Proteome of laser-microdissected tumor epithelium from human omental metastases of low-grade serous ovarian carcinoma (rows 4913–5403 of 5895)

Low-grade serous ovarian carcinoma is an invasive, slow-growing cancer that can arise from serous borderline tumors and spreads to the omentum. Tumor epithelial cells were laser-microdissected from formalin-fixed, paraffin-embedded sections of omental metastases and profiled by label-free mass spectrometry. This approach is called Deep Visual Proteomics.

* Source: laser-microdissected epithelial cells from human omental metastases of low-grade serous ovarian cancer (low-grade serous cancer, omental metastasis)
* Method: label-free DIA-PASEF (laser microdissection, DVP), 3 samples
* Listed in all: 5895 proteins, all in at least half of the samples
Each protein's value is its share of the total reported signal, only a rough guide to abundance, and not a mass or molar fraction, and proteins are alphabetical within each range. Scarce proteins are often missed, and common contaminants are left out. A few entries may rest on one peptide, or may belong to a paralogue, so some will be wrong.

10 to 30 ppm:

| gene | name |
| --- | --- |
| ABCB7 | Iron-sulfur clusters transporter ABCB7, mitochondrial |
| ABCC3 | ATP-binding cassette sub-family C member 3 |
| AKT1S1 | Proline-rich AKT1 substrate 1 |
| ARHGEF5 | Rho guanine nucleotide exchange factor 5 |
| ATG16L1 | Autophagy-related protein 16-1 |
| B4GALT1 | Beta-1,4-galactosyltransferase 1 |
| BBX | HMG box transcription factor BBX |
| BCL10 | B-cell lymphoma/leukemia 10 |
| BET1 | BET1 homolog |
| BUD13 | BUD13 homolog |
| C19orf25 | UPF0449 protein C19orf25 |
| CD82 | CD82 antigen |
| CHD8 | Chromodomain-helicase-DNA-binding protein 8 |
| CHKB | Choline/ethanolamine kinase |
| COQ7 | NADPH-dependent 3-demethoxyubiquinone 3-hydroxylase, mitochondrial |
| COQ8B | Atypical kinase COQ8B, mitochondrial |
| DAGLB | Diacylglycerol lipase-beta |
| DDX60 | Probable ATP-dependent RNA helicase DDX60 |
| DNASE2 | Deoxyribonuclease-2-alpha |
| DYRK1A | Dual specificity tyrosine-phosphorylation-regulated kinase 1A |
| EDC3 | Enhancer of mRNA-decapping protein 3 |
| F8A1 | 40-kDa huntingtin-associated protein |
| FAAH2 | Fatty-acid amide hydrolase 2 |
| FCGBP | IgGFc-binding protein |
| GALC | Galactocerebrosidase |
| GALNT3 | Polypeptide N-acetylgalactosaminyltransferase 3 |
| GALNT4 | Polypeptide N-acetylgalactosaminyltransferase 4 |
| GCC1 | GRIP and coiled-coil domain-containing protein 1 |
| GIGYF1 | GRB10-interacting GYF protein 1 |
| HSD3B7 | 3 beta-hydroxysteroid dehydrogenase type 7 |
| HSP90AB4P | Putative heat shock protein HSP 90-beta 4 |
| HSPB6 | Heat shock protein beta-6 |
| IFIT3 | Interferon-induced protein with tetratricopeptide repeats 3 |
| IL1RAP | Interleukin-1 receptor accessory protein |
| KLHL22 | Kelch-like protein 22 |
| LPCAT4 | Lysophospholipid acyltransferase LPCAT4 |
| MED24 | Mediator of RNA polymerase II transcription subunit 24 |
| MICALL1 | MICAL-like protein 1 |
| MSI1 | RNA-binding protein Musashi homolog 1 |
| MT-ND6 | NADH-ubiquinone oxidoreductase chain 6 |
| MTHFD2 | Bifunctional methylenetetrahydrofolate dehydrogenase/cyclohydrolase, mitochondrial |
| MTRES1 | Mitochondrial transcription rescue factor 1 |
| MVK | Mevalonate kinase |
| NMD3 | 60S ribosomal export protein NMD3 |
| NRBP1 | Nuclear receptor-binding protein |
| PIGU | GPI-anchor transamidase component PIGU |
| PIK3R2 | Phosphatidylinositol 3-kinase regulatory subunit beta |
| PLA2G4A | Cytosolic phospholipase A2 |
| PLEKHO2 | Pleckstrin homology domain-containing family O member 2 |
| PNMA2 | Paraneoplastic antigen Ma2 |
| PNPLA8 | Calcium-independent phospholipase A2-gamma |
| POLR3D | DNA-directed RNA polymerase III subunit RPC4 |
| PPIC | Peptidyl-prolyl cis-trans isomerase C |
| PPP4R1 | Serine/threonine-protein phosphatase 4 regulatory subunit 1 |
| PPP4R3B | Serine/threonine-protein phosphatase 4 regulatory subunit 3B |
| PRORP | Mitochondrial ribonuclease P catalytic subunit |
| PTPRE | Receptor-type tyrosine-protein phosphatase epsilon |
| RIF1 | Telomere-associated protein RIF1 |
| RPS6KA1 | Ribosomal protein S6 kinase alpha-1 |
| SDF2 | Stromal cell-derived factor 2 |
| SDHAF4 | Succinate dehydrogenase assembly factor 4, mitochondrial |
| SENP3 | Sentrin-specific protease 3 |
| SFXN5 | Sideroflexin-5 |
| SLC16A7 | Monocarboxylate transporter 2 |
| SLC4A1 | Band 3 anion transport protein |
| SLX9 | Ribosome biogenesis protein SLX9 homolog |
| SORBS1 | Sorbin and SH3 domain-containing protein 1 |
| SRGAP3 | SLIT-ROBO Rho GTPase-activating protein 3 |
| SRPK2 | SRSF protein kinase 2 |
| TOR1A | Torsin-1A |
| TSEN2 | tRNA-splicing endonuclease subunit Sen2 |
| TTC19 | Tetratricopeptide repeat protein 19, mitochondrial |
| UPP1 | Uridine phosphorylase 1 |
| WAC | WW domain-containing adapter protein with coiled-coil |
| WDR87 | WD repeat-containing protein 87 |
| XIAP | E3 ubiquitin-protein ligase XIAP |
| XYLB | Xylulose kinase |
| YTHDC2 | 3'-5' RNA helicase YTHDC2 |
| ZC3H8 | Zinc finger CCCH domain-containing protein 8 |
| ZDHHC13 | Palmitoyltransferase ZDHHC13 |
| ZNF362 | Zinc finger protein 362 |
| ZZEF1 | Zinc finger ZZ-type and EF-hand domain-containing protein 1 |

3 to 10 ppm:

| gene | protein |
| --- | --- |
| ACAD11 | Acyl-CoA dehydrogenase family member 11 |
| ACOT11 | Acyl-coenzyme A thioesterase 11 |
| ACP6 | Lysophosphatidic acid phosphatase type 6 |
| ACTN2 | Alpha-actinin-2 |
| ACYP2 | Acylphosphatase-2 |
| ADARB1 | Double-stranded RNA-specific editase 1 |
| ADGRE5 | Adhesion G protein-coupled receptor E5 |
| ADISSP | Adipose-secreted signaling protein |
| AHDC1 | Transcription factor Gibbin |
| ALDH1A3 | Retinaldehyde dehydrogenase 3 |
| AMPD3 | AMP deaminase 3 |
| AMZ2 | Archaemetzincin-2 |
| ANAPC7 | Anaphase-promoting complex subunit 7 |
| ANKDD1B | Ankyrin repeat and death domain-containing protein 1B |
| ANKLE2 | Ankyrin repeat and LEM domain-containing protein 2 |
| ANTXR1 | Anthrax toxin receptor 1 |
| AP5Z1 | AP-5 complex subunit zeta-1 |
| APOOL | MICOS complex subunit MIC27 |
| ARAF | Serine/threonine-protein kinase A-Raf |
| ARHGAP39 | Rho GTPase-activating protein 39 |
| ARHGEF11 | Rho guanine nucleotide exchange factor 11 |
| ARIH1 | E3 ubiquitin-protein ligase ARIH1 |
| ARSA | Arylsulfatase A |
| ASXL2 | Putative Polycomb group protein ASXL2 |
| ATG5 | Autophagy protein 5 |
| ATG9A | Autophagy-related protein 9A |
| ATL1 | Atlastin-1 |
| ATP5MC1/ATP5MC3/ATP5MC2 | ATP synthase F(0) complex subunit C1, mitochondrial |
| B2M | Beta-2-microglobulin |
| BAK1 | Bcl-2 homologous antagonist/killer |
| BICDL2 | BICD family-like cargo adapter 2 |
| BLOC1S3 | Biogenesis of lysosome-related organelles complex 1 subunit 3 |
| BORCS5 | BLOC-1-related complex subunit 5 |
| BRCC3 | Lys-63-specific deubiquitinase BRCC36 |
| BRD7 | Bromodomain-containing protein 7 |
| BSCL2 | Seipin |
| C17orf75 | Protein Njmu-R1 |
| C1QB | Complement C1q subcomponent subunit B |
| C2CD2L | Phospholipid transfer protein C2CD2L |
| C6orf132 | Uncharacterized protein C6orf132 |
| CAMP | Cathelicidin antimicrobial peptide |
| CANT1 | Soluble calcium-activated nucleotidase 1 |
| CAPN7 | Calpain-7 |
| CASP6 | Caspase-6 |
| CBL | E3 ubiquitin-protein ligase CBL |
| CC2D1B | Coiled-coil and C2 domain-containing protein 1B |
| CC2D2A | Coiled-coil and C2 domain-containing protein 2A |
| CCN2 | CCN family member 2 |
| CDCP1 | CUB domain-containing protein 1 |
| CDK19 | Cyclin-dependent kinase 19 |
| CDK6 | Cyclin-dependent kinase 6 |
| CEP43 | Centrosomal protein 43 |
| CHI3L1 | Chitinase-3-like protein 1 |
| CHPT1 | Cholinephosphotransferase 1 |
| CIAO2A | Cytosolic iron-sulfur assembly component 2A |
| CIC | Protein capicua homolog |
| CIZ1 | Cip1-interacting zinc finger protein |
| CLASP2 | CLIP-associating protein 2 |
| CLIP2 | CAP-Gly domain-containing linker protein 2 |
| CLN5 | Bis(monoacylglycero)phosphate synthase CLN5 |
| CLN6 | Ceroid-lipofuscinosis neuronal protein 6 |
| CNOT7 | CCR4-NOT transcription complex subunit 7 |
| CNPY4 | Protein canopy homolog 4 |
| COA7 | Cytochrome c oxidase assembly factor 7 |
| COMMD9 | COMM domain-containing protein 9 |
| COX16 | Cytochrome c oxidase assembly protein COX16 homolog, mitochondrial |
| CRBN | Protein cereblon |
| CRYBG1 | Beta/gamma crystallin domain-containing protein 1 |
| CRYM | Ketimine reductase mu-crystallin |
| CTDSPL2 | CTD small phosphatase-like protein 2 |
| CTH | Cystathionine gamma-lyase |
| CXXC5 | CXXC-type zinc finger protein 5 |
| CYFIP2 | Cytoplasmic FMR1-interacting protein 2 |
| CYP4F11 | Cytochrome P450 4F11 |
| CYP7B1 | Cytochrome P450 7B1 |
| D2HGDH | D-2-hydroxyglutarate dehydrogenase, mitochondrial |
| DAAM1 | Disheveled-associated activator of morphogenesis 1 |
| DCAF11 | DDB1- and CUL4-associated factor 11 |
| DCP1A | mRNA-decapping enzyme 1A |
| DCUN1D4 | DCN1-like protein 4 |
| DDX60L | Probable ATP-dependent RNA helicase DDX60-like |
| DENND5B | DENN domain-containing protein 5B |
| DHRS13 | Dehydrogenase/reductase SDR family member 13 |
| DHX33 | ATP-dependent RNA helicase DHX33 |
| DHX8 | ATP-dependent RNA helicase DHX8 |
| DLGAP4 | Disks large-associated protein 4 |
| DNAL4 | Dynein axonemal light chain 4 |
| DOCK5 | Dedicator of cytokinesis protein 5 |
| DPH1 | 2-(3-amino-3-carboxypropyl)histidine synthase subunit 1 |
| DPP8 | Dipeptidyl peptidase 8 |
| DPY19L3 | Protein C-mannosyl-transferase DPY19L3 |
| DSN1 | Kinetochore-associated protein DSN1 homolog |
| DUS2 | tRNA-dihydrouridine(20) synthase [NAD(P)+]-like |
| DYNC2I1 | Cytoplasmic dynein 2 intermediate chain 1 |
| EAPP | E2F-associated phosphoprotein |
| ECHDC2 | Enoyl-CoA hydratase domain-containing protein 2, mitochondrial |
| EFNB1 | Ephrin-B1 |
| ELF3 | ETS-related transcription factor Elf-3 |
| ELOA | Elongin-A |
| ENPP4 | Bis(5'-adenosyl)-triphosphatase ENPP4 |
| EPDR1 | Mammalian ependymin-related protein 1 |
| ERCC3 | General transcription and DNA repair factor IIH helicase/translocase subunit XPB |
| ERCC4 | DNA repair endonuclease XPF |
| EXD2 | Exonuclease 3'-5' domain-containing protein 2 |
| FAM133B | Protein FAM133B |
| FAM210B | Protein FAM210B, mitochondrial |
| FAM234A | Protein FAM234A |
| FAS | Tumor necrosis factor receptor superfamily member 6 |
| FAT1 | Protocadherin Fat 1 |
| FBLN2 | Fibulin-2 |
| FBN3 | Fibrillin-3 |
| FBXO21 | F-box only protein 21 |
| FCGRT | IgG receptor FcRn large subunit p51 |
| FERMT1 | Fermitin family homolog 1 |
| FGD4 | FYVE, RhoGEF and PH domain-containing protein 4 |
| FGD5 | FYVE, RhoGEF and PH domain-containing protein 5 |
| FGGY | FGGY carbohydrate kinase domain-containing protein |
| FHL1 | Four and a half LIM domains protein 1 |
| FLT1 | Vascular endothelial growth factor receptor 1 |
| FMOD | Fibromodulin |
| FOS | Protein c-Fos |
| FOSL2 | Fos-related antigen 2 |
| FRK | Tyrosine-protein kinase FRK |
| GDE1 | Glycerophosphodiester phosphodiesterase 1 |
| GFER | FAD-linked sulfhydryl oxidase ALR |
| GGA1 | ADP-ribosylation factor-binding protein GGA1 |
| GGT5 | Glutathione hydrolase 5 proenzyme |
| GLT8D1 | Glycosyltransferase 8 domain-containing protein 1 |
| GOLGA1 | Golgin subfamily A member 1 |
| GOLIM4 | Golgi integral membrane protein 4 |
| GOSR2 | Golgi SNAP receptor complex member 2 |
| GPN1 | GPN-loop GTPase 1 |
| GPS2 | G protein pathway suppressor 2 |
| GSTT2/GSTT2B | Glutathione S-transferase theta-2 |
| GTPBP10 | GTP-binding protein 10 |
| GYG2 | Glycogenin-2 |
| HACL1 | 2-hydroxyacyl-CoA lyase 1 |
| HAT1 | Histone acetyltransferase type B catalytic subunit |
| HBS1L | HBS1-like protein |
| HDDC3 | Guanosine-3',5'-bis(diphosphate) 3'-pyrophosphohydrolase MESH1 |
| HEATR5B | HEAT repeat-containing protein 5B |
| HECTD3 | E3 ubiquitin-protein ligase HECTD3 |
| HEMK2 | Methyltransferase HEMK2 |
| HPS6 | BLOC-2 complex member HPS6 |
| HYI | Putative hydroxypyruvate isomerase |
| IDI1 | Isopentenyl-diphosphate Delta-isomerase 1 |
| IFT46 | Intraflagellar transport protein 46 homolog |
| IFT57 | Intraflagellar transport protein 57 homolog |
| IFT88 | Intraflagellar transport protein 88 homolog |
| IGFBP2 | Insulin-like growth factor-binding protein 2 |
| IGKV1-27/IGKV1-8/IGKV1-9 | Immunoglobulin kappa variable 1-27 |
| IMPACT | Protein IMPACT |
| INPP5K | Inositol polyphosphate 5-phosphatase K |
| ITIH5 | Inter-alpha-trypsin inhibitor heavy chain H5 |
| IVNS1ABP | Influenza virus NS1A-binding protein |
| KIAA1143 | Uncharacterized protein KIAA1143 |
| KIAA1191 | Putative monooxygenase p33MONOX |
| KIF16B | Kinesin-like protein KIF16B |
| KIF1A | Kinesin-like protein KIF1A |
| KLHL14 | Kelch-like protein 14 |
| KLKB1 | Plasma kallikrein |
| KNL1 | Outer kinetochore KNL1 complex subunit KNL1 |
| KRTCAP2 | Dolichyl-diphosphooligosaccharide--protein glycosyltransferase subunit KCP2 |
| KYAT3 | Kynurenine--oxoglutarate transaminase 3 |
| LACTB | Serine beta-lactamase-like protein LACTB, mitochondrial |
| LCA5 | Lebercilin |
| LDB2/LDB1 | LIM domain-binding protein 2 |
| LGALS8 | Galectin-8 |
| LIG4 | DNA ligase 4 |
| LIMD1 | LIM domain-containing protein 1 |
| LIMS1 | LIM and senescent cell antigen-like-containing domain protein 1 |
| LIPA | Lysosomal acid lipase/cholesteryl ester hydrolase |
| LMBR1 | Limb region 1 protein homolog |
| LPGAT1 | Acyl-CoA:lysophosphatidylglycerol acyltransferase 1 |
| LRCH4 | Leucine-rich repeat and calponin homology domain-containing protein 4 |
| LRMDA | Leucine-rich melanocyte differentiation-associated protein |
| LRRC1 | Leucine-rich repeat-containing protein 1 |
| LRRC14 | Leucine-rich repeat-containing protein 14 |
| LSM12 | Protein LSM12 |
| LSM14B | Protein LSM14 homolog B |
| LYRM2 | LYR motif-containing protein 2 |
| MAGED1 | Melanoma-associated antigen D1 |
| MAN1B1 | Endoplasmic reticulum mannosyl-oligosaccharide 1,2-alpha-mannosidase |
| MAP2K7 | Dual specificity mitogen-activated protein kinase kinase 7 |
| MAP3K7 | Mitogen-activated protein kinase kinase kinase 7 |
| MARCHF5 | E3 ubiquitin-protein ligase MARCHF5 |
| MAST4 | Microtubule-associated serine/threonine-protein kinase 4 |
| MATN2 | Matrilin-2 |
| MBP | Myelin basic protein |
| MCEE | Methylmalonyl-CoA epimerase, mitochondrial |
| MDM1 | Nuclear protein MDM1 |
| MED12 | Mediator of RNA polymerase II transcription subunit 12 |
| MED15 | Mediator of RNA polymerase II transcription subunit 15 |
| MED16 | Mediator of RNA polymerase II transcription subunit 16 |
| MEN1 | Menin |
| METTL5 | rRNA N(6)-adenosine-methyltransferase METTL5 |
| MFSD1 | Lysosomal dipeptide transporter MFSD1 |
| MIEN1 | Migration and invasion enhancer 1 |
| MIER1 | Mesoderm induction early response protein 1 |
| MIF4GD | MIF4G domain-containing protein |
| MISP3 | Uncharacterized protein MISP3 |
| MKI67 | Proliferation marker protein Ki-67 |
| MLF2 | Myeloid leukemia factor 2 |
| MOB4 | MOB-like protein phocein |
| MORC3 | MORC family CW-type zinc finger protein 3 |
| MPDZ | Multiple PDZ domain protein |
| MRNIP | MRN complex-interacting protein |
| MRPL16 | Large ribosomal subunit protein uL16m |
| MRPL30 | Large ribosomal subunit protein uL30m |
| MRPL34 | Large ribosomal subunit protein bL34m |
| MRPL48 | Large ribosomal subunit protein mL48 |
| MRPS17 | Small ribosomal subunit protein uS17m |
| MSL1 | Male-specific lethal 1 homolog |
| MTFR1L | Mitochondrial fission regulator 1-like |
| MTIF3 | Translation initiation factor IF-3, mitochondrial |
| MUCL1 | Mucin-like protein 1 |
| MYH1 | Myosin-1 |
| MYO1B | Unconventional myosin-Ib |
| NAA20 | N-alpha-acetyltransferase 20 |
| NCF1B/NCF1C/NCF1 | Putative neutrophil cytosol factor 1B |
| NCK2 | Cytoplasmic protein NCK2 |
| NCOA2 | Nuclear receptor coactivator 2 |
| NEDD4L | E3 ubiquitin-protein ligase NEDD4-like |
| NEU1 | Sialidase-1 |
| NGEF | Ephexin-1 |
| NHEJ1 | Non-homologous end-joining factor 1 |
| NHLRC3 | NHL repeat-containing protein 3 |
| NISCH | Nischarin |
| NME5 | Nucleoside diphosphate kinase homolog 5 |
| NMNAT3 | Nicotinamide/nicotinic acid mononucleotide adenylyltransferase 3 |
| NOL3 | Nucleolar protein 3 |
| NOL8 | Nucleolar protein 8 |
| NR2C2 | Nuclear receptor subfamily 2 group C member 2 |
| NRAS | GTPase NRas |
| NSUN4 | 5-cytosine rRNA methyltransferase NSUN4 |
| NUBP2 | Cytosolic Fe-S cluster assembly factor NUBP2 |
| NUDT18 | 8-oxo-dGDP phosphatase NUDT18 |
| NUFIP2 | FMR1-interacting protein NUFIP2 |
| NVL | Nuclear valosin-containing protein-like |
| OCRL | Inositol polyphosphate 5-phosphatase OCRL |
| ODF2 | Outer dense fiber protein 2 |
| OTUD6B | Deubiquitinase OTUD6B |
| PALD1 | Paladin |
| PALM2AKAP2 | PALM2-AKAP2 fusion protein |
| PALM3 | Paralemmin-3 |
| PANK1 | Pantothenate kinase 1 |
| PAPSS2 | Bifunctional 3'-phosphoadenosine 5'-phosphosulfate synthase 2 |
| PARD3 | Partitioning defective 3 homolog |
| PAXBP1 | PAX3- and PAX7-binding protein 1 |
| PBX1 | Pre-B-cell leukemia transcription factor 1 |
| PCDH19 | Protocadherin-19 |
| PDPK1 | 3-phosphoinositide-dependent protein kinase 1 |
| PECR | Peroxisomal trans-2-enoyl-CoA reductase |
| PELO | Protein pelota homolog |
| PEX1 | Peroxisomal ATPase PEX1 |
| PHACTR4 | Phosphatase and actin regulator 4 |
| PHF10 | PHD finger protein 10 |
| PHLDA3 | Pleckstrin homology-like domain family A member 3 |
| PIK3R4 | Phosphoinositide 3-kinase regulatory subunit 4 |
| PLCB1 | 1-phosphatidylinositol 4,5-bisphosphate phosphodiesterase beta-1 |
| PLEC | Isoform of Q15149, Plectin |
| PLEKHA1 | Pleckstrin homology domain-containing family A member 1 |
| PLEKHA2 | Pleckstrin homology domain-containing family A member 2 |
| PMM1 | Phosphomannomutase 1 |
| PON1 | Serum paraoxonase/arylesterase 1 |
| POP7 | Ribonuclease P protein subunit p20 |
| PPFIA1 | Liprin-alpha-1 |
| PPIL2 | RING-type E3 ubiquitin-protein ligase PPIL2 |
| PPP1R9A | Neurabin-1 |
| PPWD1 | Peptidylprolyl isomerase domain and WD repeat-containing protein 1 |
| PRPSAP1 | Phosphoribosyl pyrophosphate synthase-associated protein 1 |
| PRRC2B | Protein PRRC2B |
| PSMG2 | Proteasome assembly chaperone 2 |
| PTPRC | Receptor-type tyrosine-protein phosphatase C |
| PXDN | Peroxidasin homolog |
| PXMP2 | Peroxisomal membrane protein 2 |
| PYGO2 | Pygopus homolog 2 |
| QSOX1 | Sulfhydryl oxidase 1 |
| QSOX2 | Sulfhydryl oxidase 2 |
| RAB20 | Ras-related protein Rab-20 |
| RAB22A | Ras-related protein Rab-22A |
| RAB24 | Ras-related protein Rab-24 |
| RAB4B | Ras-related protein Rab-4B |
| RABEPK | Rab9 effector protein with kelch motifs |
| RABGAP1L | Rab GTPase-activating protein 1-like |
| RANBP9 | Ran-binding protein 9 |
| RASA1 | Ras GTPase-activating protein 1 |
| RASAL2 | Ras GTPase-activating protein nGAP |
| RAVER2 | Ribonucleoprotein PTB-binding 2 |
| RBBP8 | DNA endonuclease RBBP8 |
| RBM7 | RNA-binding protein 7 |
| RBMX2 | RNA-binding motif protein, X-linked 2 |
| RFX5 | DNA-binding protein RFX5 |
| RIPK1 | Receptor-interacting serine/threonine-protein kinase 1 |
| RNASEH2B | Ribonuclease H2 subunit B |
| RNF14 | E3 ubiquitin-protein ligase RNF14 |
| RPP38 | Ribonuclease P protein subunit p38 |
| RPS6KB1 | Ribosomal protein S6 kinase beta-1 |
| RRAD | GTP-binding protein RAD |
| RRP36 | Ribosomal RNA processing protein 36 homolog |
| RTL8C | Retrotransposon Gag-like protein 8C |
| RTN4IP1 | NAD(P)H oxidoreductase RTN4IP1, mitochondrial |
| RWDD4 | RWD domain-containing protein 4 |
| SAAL1 | Protein SAAL1 |
| SALL2 | Sal-like protein 2 |
| SAT2 | Thialysine N-epsilon-acetyltransferase |
| SCAI | Protein SCAI |
| SCEL | Sciellin |
| SDE2 | Splicing regulator SDE2 |
| SDF2L1 | Stromal cell-derived factor 2-like protein 1 |
| SEC61G | Protein transport protein Sec61 subunit gamma |
| SELENOS | Selenoprotein S |
| SERAC1 | Protein SERAC1 |
| SERPINA6 | Corticosteroid-binding globulin |
| SERPINE2 | Glia-derived nexin |
| SFSWAP | Splicing factor, suppressor of white-apricot homolog |
| SGCE | Epsilon-sarcoglycan |
| SIRT2 | NAD-dependent protein deacetylase sirtuin-2 |
| SIRT6 | NAD-dependent protein deacylase sirtuin-6 |
| SLC27A4 | Long-chain fatty acid transport protein 4 |
| SLC33A1 | Acetyl-coenzyme A transporter 1 |
| SLC38A10 | Solute carrier family 38 member 10 |
| SLC41A3 | Solute carrier family 41 member 3 |
| SLCO3A1 | Solute carrier organic anion transporter family member 3A1 |
| SLU7 | Pre-mRNA-splicing factor SLU7 |
| SMAD1 | Mothers against decapentaplegic homolog 1 |
| SMAD2 | Mothers against decapentaplegic homolog 2 |
| SMUG1 | Single-strand selective monofunctional uracil DNA glycosylase |
| SNAPIN | SNARE-associated protein Snapin |
| SNX15 | Sorting nexin-15 |
| SNX8 | Sorting nexin-8 |
| SP110 | Sp110 nuclear body protein |
| SPAG1 | Sperm-associated antigen 1 |
| SPEN | Msx2-interacting protein |
| SPP2 | Secreted phosphoprotein 24 |
| SRGAP2 | SLIT-ROBO Rho GTPase-activating protein 2 |
| SSU72 | RNA polymerase II subunit A C-terminal domain phosphatase SSU72 |
| ST6GALNAC2 | Alpha-N-acetylgalactosaminide alpha-2,6-sialyltransferase 2 |
| STARD3NL | STARD3 N-terminal-like protein |
| STK25 | Serine/threonine-protein kinase 25 |
| STK33 | Serine/threonine-protein kinase 33 |
| STMN2 | Stathmin-2 |
| SUMF1 | Formylglycine-generating enzyme |
| SUPT7L | STAGA complex 65 subunit gamma |
| SURF1 | Surfeit locus protein 1 |
| SURF2 | Surfeit locus protein 2 |
| TAF5 | Transcription initiation factor TFIID subunit 5 |
| TBC1D10A | TBC1 domain family member 10A |
| TBCEL | Tubulin-specific chaperone cofactor E-like protein |
| TBP/TBPL2 | TATA-box-binding protein |
| TCAF1 | TRPM8 channel-associated factor 1 |
| TERF1 | Telomeric repeat-binding factor 1 |
| TFB1M | Dimethyladenosine transferase 1, mitochondrial |
| TFCP2 | Alpha-globin transcription factor CP2 |
| THADA | tRNA (32-2'-O)-methyltransferase regulator THADA |
| THAP4 | Peroxynitrite isomerase THAP4 |
| THG1L | Probable tRNA(His) guanylyltransferase |
| THOC7 | THO complex subunit 7 |
| TIMM23 | Mitochondrial import inner membrane translocase subunit Tim23 |
| TIMMDC1 | Complex I assembly factor TIMMDC1, mitochondrial |
| TLR3 | Toll-like receptor 3 |
| TMA16 | Translation machinery-associated protein 16 |
| TMEM165 | Putative divalent cation/proton antiporter TMEM165 |
| TMEM260 | Protein O-mannosyl-transferase TMEM260 |
| TMEM87A | Transmembrane protein 87A |
| TNFAIP8 | Tumor necrosis factor alpha-induced protein 8 |
| TOM1L1 | TOM1-like protein 1 |
| TPMT | Thiopurine S-methyltransferase |
| TRAFD1 | TRAF-type zinc finger domain-containing protein 1 |
| TRAPPC12 | Trafficking protein particle complex subunit 12 |
| TRIM26 | Tripartite motif-containing protein 26 |
| TRIM27 | Zinc finger protein RFP |
| TRIM38 | E3 ubiquitin-protein ligase TRIM38 |
| TRIP13 | Pachytene checkpoint protein 2 homolog |
| TSC22D1 | TSC22 domain family protein 1 |
| TSEN54 | tRNA-splicing endonuclease subunit Sen54 |
| TSPAN15 | Tetraspanin-15 |
| TTC13 | Tetratricopeptide repeat protein 13 |
| TTC21B | Tetratricopeptide repeat protein 21B |
| TTI1 | TELO2-interacting protein 1 homolog |
| TUT1 | Speckle targeted PIP5K1A-regulated poly(A) polymerase |
| TXLNG | Gamma-taxilin |
| UBE2D1/UBE2D4 | Ubiquitin-conjugating enzyme E2 D1 |
| UBR1 | E3 ubiquitin-protein ligase UBR1 |
| UBR3 | E3 ubiquitin-protein ligase UBR3 |
| UBR7 | Putative E3 ubiquitin-protein ligase UBR7 |
| UHRF2 | E3 ubiquitin-protein ligase UHRF2 |
| UNK | RING finger protein unkempt homolog |
| UPF2 | Regulator of nonsense transcripts 2 |
| USP13 | Ubiquitin carboxyl-terminal hydrolase 13 |
| USP15 | Ubiquitin carboxyl-terminal hydrolase 15 |
| VAMP2 | Vesicle-associated membrane protein 2 |
| VARS2 | Valine--tRNA ligase, mitochondrial |
| VAV2 | Guanine nucleotide exchange factor VAV2 |
| VPS28 | Vacuolar protein sorting-associated protein 28 homolog |
| VPS54 | Vacuolar protein sorting-associated protein 54 |
| WAPL | Wings apart-like protein homolog |
| WDR35 | WD repeat-containing protein 35 |
| WDR44 | WD repeat-containing protein 44 |
| WDTC1 | WD and tetratricopeptide repeats protein 1 |
| XDH | Xanthine dehydrogenase/oxidase |
| YJU2 | Splicing factor YJU2 |
| YME1L1 | ATP-dependent zinc metalloprotease YME1L1 |
| ZKSCAN1 | Zinc finger protein with KRAB and SCAN domains 1 |
| ZNF219 | Zinc finger protein 219 |
| ZNF24 | Zinc finger protein 24 |
| ZNF250 | Zinc finger protein 250 |
| ZNF280C | Zinc finger protein 280C |
| ZNF346 | Zinc finger protein 346 |